== Arabidopsis thaliana ALDH2C4, Aldehyde dehydrogenase family 2 member C4 ==

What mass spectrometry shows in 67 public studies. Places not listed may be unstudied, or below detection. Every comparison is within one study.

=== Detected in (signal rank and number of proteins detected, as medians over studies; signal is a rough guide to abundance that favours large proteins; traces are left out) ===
leaf epidermis (Arabidopsis thaliana with Fusarium graminearum); rank 100 of 3600 (1 study)
leaf epidermis; rank 120 of 3700 (1 study)
root; rank 450 of 4800 (7 studies, 130 to 730)
leaf trichomes; rank 310 of 940 (1 study)
leaf; rank 520 of 2500 (15 studies, middle half 490 to 800)
seedling; rank 660 of 3900 (20 studies, middle half 480 to 830)
rosette; rank 540 of 2500 (5 studies, 350 to 1200)
whole plant; rank 900 of 4600 (5 studies, 380 to 2200)
shoot; rank 920 of 4100 (6 studies, 390 to 1300)
seed; rank 1100 of 4600 (2 studies, 980 to 1200)
seedling (Arabidopsis thaliana with Actinacidiphila bryophytorum); rank 830 of 2400 (1 study)
seedling (Arabidopsis thaliana with Actinacidiphila cocklensis); rank 850 of 2400 (1 study)
dry seed; rank 1500 of 2800 (1 study)

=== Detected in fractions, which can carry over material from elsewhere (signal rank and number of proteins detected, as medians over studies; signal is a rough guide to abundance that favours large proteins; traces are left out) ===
leaf apoplast, apoplastic fluid (Arabidopsis thaliana with Albugo laibachii); rank 150 of 2000 (1 study)
leaf, apoplastic fluid; rank 130 of 1300 (1 study)
hypocotyl, cytosol; rank 200 of 1700 (1 study)
leaf apoplast, apoplastic fluid (Arabidopsis thaliana with Albugo candida); rank 240 of 2000 (1 study)
cotyledon, soluble fraction; rank 250 of 1800 (1 study)
leaf apoplast, apoplastic fluid; rank 260 of 1800 (1 study)
leaf, membranes; rank 490 of 2600 (1 study)
seed, polysomes; rank 1400 of 6400 (1 study)
seed, monosomes; rank 1500 of 6300 (1 study)
root, plasma membrane; rank 1300 of 4800 (1 study)

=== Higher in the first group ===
rosette leaves of Arabidopsis thaliana Col-0 plants; combined high light and chilling stress (72 h) vs control conditions, in Col-0: 2.3× (n=3)
rosette leaves of hydroponically grown Arabidopsis thaliana Col-0 plants; iron deficiency vs control: 1.6× (n=4)
leaves of Arabidopsis thaliana; amiNAA10 knockdown vs wild type: 1.9× (n=3)
leaves of 28-day-old Arabidopsis thaliana plants; pNHP1 line vs wild type: 1.8× (n=3)
leaves of 28-day-old Arabidopsis thaliana plants; pNHP2 line vs wild type: 1.9× (n=3)
seeds of Arabidopsis thaliana accession Cvi-0 vs seeds of Arabidopsis thaliana accession Col-0; Cvi-0 vs Col-0, imbibed seeds, monosomal fraction: 3.7× (n=3)
seeds of Arabidopsis thaliana accession Cvi-0 vs seeds of Arabidopsis thaliana accession Col-0; Cvi-0 vs Col-0, imbibed seeds, polysomal fraction: 2.5× (n=3)
10-day-old Arabidopsis thaliana Col-0 seedlings grown in liquid culture; flg22 (16 h) vs untreated: 1.5× (n=3)
Arabidopsis thaliana Col-0 plants; nitrogen starvation vs control with nitrogen: 1.7× (n=4)
Arabidopsis thaliana plants; nitrogen starvation vs control with nitrogen, in atg5 knockout: 1.6× (n=4)
Arabidopsis thaliana plants; nitrogen starvation vs control with nitrogen, in atg7 knockout: 1.7× (n=4)
Arabidopsis thaliana plants; nitrogen starvation vs control with nitrogen, in atg8 nine-gene mutant: 1.6× (n=4)

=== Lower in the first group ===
leaves of hydroponically grown Arabidopsis thaliana plants carrying dexamethasone-inducible HvCKX2 (DEX:CKX); cold (5 °C, 7 days) in the dark vs 20 °C at standard light, both with dexamethasone: 1.8×
roots of Arabidopsis thaliana seedlings; G. diazotrophicus PAL5 volatiles (21 days) vs no volatiles: 1.6× (n=3)
roots of 11-day-old Arabidopsis thaliana seedlings; 10 mM KNO3 vs 1 mM KNO3, in nlp7 mutant: 1.6× (n=4)
roots of 11-day-old Arabidopsis thaliana seedlings; 10 mM KNO3 vs 1 mM KNO3, in anac mutant: 2× (n=3)

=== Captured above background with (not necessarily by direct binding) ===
transgenic Arabidopsis thaliana seedlings expressing TurboID fusions, grown 16 days on 14N or 15N medium; BIN2-YFP-TurboID vs YFP-YFP-TurboID proximity labeling: 3.9× (n=2)

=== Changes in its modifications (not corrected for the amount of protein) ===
K372 ubiquitination (K-ε-GG) (Q56YU0): 10-day-old Arabidopsis thaliana seedlings; dexamethasone (10 µM, 6 h, VND7 induction) vs mock, in VND7-VP16-GR line: 1.9× lower (n=4)
K5 ubiquitination (K-ε-GG) (Q56YU0): 10-day-old Arabidopsis thaliana seedlings; dexamethasone (10 µM, 6 h, VND7 induction) vs mock, in VND7-VP16-GR line: 1.6× lower (n=4)